# Mus musculus Chia, Acidic mammalian chitinase

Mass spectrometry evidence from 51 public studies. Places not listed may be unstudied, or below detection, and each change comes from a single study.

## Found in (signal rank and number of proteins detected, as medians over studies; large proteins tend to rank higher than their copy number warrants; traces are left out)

- saliva; #5 of 2700 (1 study)
- stomach; #66 of 7400 (2 studies, 63 to 68)
- feces (Mus musculus with microbial community); #29 of 170 (1 study)
- oral lavage; #34 of 200 (1 study)
- feces; #59 of 560 (2 studies, 15 to 100)
- sublingual gland; #170 of 3900 (1 study)
- bronchoalveolar lavage fluid; #75 of 690 (4 studies, 25 to 150)
- submandibular gland; #220 of 3900 (1 study)
- urine; #90 of 640 (3 studies, 45 to 180)
- alveolar macrophages; #500 of 4000 (1 study)
- feces (microbial community with Mus musculus); #370 of 750 (1 study)
- gastric epithelial cells; #980 of 4400 (1 study)
- alveolar type 2 cells; #1000 of 3700 (1 study)
- lung; #1400 of 5800 (13 studies, middle half 780 to 2100)
- ileum; #850 of 1600 (1 study)
- blood plasma; #710 of 1100 (3 studies, 520 to 790)
- liver-recruited macrophages; #1600 of 4600 (1 study)
- synovial fluid; #1100 of 2000 (1 study)
- cecal contents (microbial community with Mus musculus); #1200 of 1800 (1 study)
- kidney tubules; #2200 of 6100 (2 studies, 2200 to 2300)
- lung neutrophils; #2100 of 3800 (1 study)
- small intestine; #2900 of 6000 (2 studies, 2600 to 3100)
- heart; #2900 of 4500 (1 study)
- kidney; #4100 of 6300 (2 studies, 3900 to 4300)

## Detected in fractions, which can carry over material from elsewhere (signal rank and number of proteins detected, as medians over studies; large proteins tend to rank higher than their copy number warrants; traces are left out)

- feces, extracellular proteins (Mus musculus with microbial community); #71 of 370 (1 study)

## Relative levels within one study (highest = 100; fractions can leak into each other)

- lung 100
- stomach 100, lung 7, small intestine 3, kidney 1, down to subcutaneous white adipose tissue 1

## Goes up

- germ-free vs conventional microbiota [cecum of adult female C57BL/6J mice]: 23-fold (n=7)
- high-fat diet vs control diet [faeces of mice]: 2.8-fold (n=9)
- AEP knockout vs wild type [kidney lysosomal fractions of mice]: 38-fold (n=3)
- ischemia-reperfusion injury vs sham, both on control diet [kidney of male mice]: 7.8-fold (n=3)
- IL-33 (day 19) vs PBS [urine of mice]: 23-fold (n=3)

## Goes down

- carbon black (162 µg, day 1) vs vehicle control [bronchoalveolar lavage fluid of mice after intratracheal instillation]: 1.9-fold (n=3)
- LPS (48 h) vs unchallenged, wild type mice [bronchoalveolar lavage fluid of mice]: 4.5-fold
- LPS (48 h) vs unchallenged, mannose receptor knockout mice [bronchoalveolar lavage fluid of mice]: 5.1-fold
- Hpb infection (day 14) vs naive, in control mice [duodenum of adult MCPT5WT x ST2f/f littermate control mice]: 9.4-fold (n=4)
- methionine-deprived diet vs control diet, both after ischemia-reperfusion injury [kidney of male mice]: 3.3-fold (n=3)
- hepatocyte Tsc1 knockout with RagA GTP vs wild type [livers of adult female mice after 24 h fasting]: 1.6-fold (n=4)
- C26 tumour-bearing cachexia vs PBS control, both vehicle-treated [liver of adult male CD2F1 mice]: 6-fold (n=4)

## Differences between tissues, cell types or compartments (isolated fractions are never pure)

- lung vs kidney [Mus musculus]: quantified only in lung (n=3)